## Short-chain fatty acids in stool of human infants without eczema during the first year of life

Stool was collected at 3 weeks and at 3, 6 and 12 months of age from Singaporean infants in a birth cohort who had no eczema up to 36 months of age. The samples serve as controls for infants who developed atopic eczema. Short-chain fatty acids are end products of bacterial fermentation in the colon and were measured by targeted LC-MS/MS after chemical derivatization. All ages are pooled here.

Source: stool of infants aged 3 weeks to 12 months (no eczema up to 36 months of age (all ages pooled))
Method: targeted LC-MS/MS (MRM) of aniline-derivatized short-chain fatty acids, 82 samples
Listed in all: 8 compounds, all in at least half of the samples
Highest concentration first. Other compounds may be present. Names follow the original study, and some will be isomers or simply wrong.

rank	molecule	seen in
1	Acetic acid	82/82
2	Propionic acid	82/82
3	Butyric acid	82/82
4	Isobutyric acid	82/82
5	Isovaleric acid	81/82
6	2-Methylbutyric acid	82/82
7	Isocaproic acid	69/82
8	Caproic acid	78/82

Acetate far exceeds every other measured short-chain fatty acid, as expected in an infant gut where bifidobacteria and other acetate producers dominate early colonization. Propionate and butyrate follow, and the branched-chain acids isobutyrate, isovalerate and 2-methylbutyrate come from protein fermentation. The 82 samples are repeated collections from 30 infants, not independent individuals.